Title: MYDGF, Myeloid derived growth factor in Equus caballus [A0A5F5Q248]

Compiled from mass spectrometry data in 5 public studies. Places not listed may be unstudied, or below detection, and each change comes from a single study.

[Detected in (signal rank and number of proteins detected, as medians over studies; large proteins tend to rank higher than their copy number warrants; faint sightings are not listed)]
* superficial digital flexor tendon | rank 610 of 4600 (1 study)
* common digital extensor tendon | rank 570 of 3800 (1 study)
* deep digital flexor tendon | rank 620 of 3900 (1 study)
* articular cartilage | rank 830 of 3000 (1 study)
* right ventricle | rank 2200 of 4600 (1 study)
* left atrium | rank 1800 of 3100 (3 studies, 1100 to 2300)
* right atrium | rank 2100 of 3900 (2 studies, 1900 to 2300)
* left ventricle | rank 2100 of 3600 (2 studies, 1700 to 2500)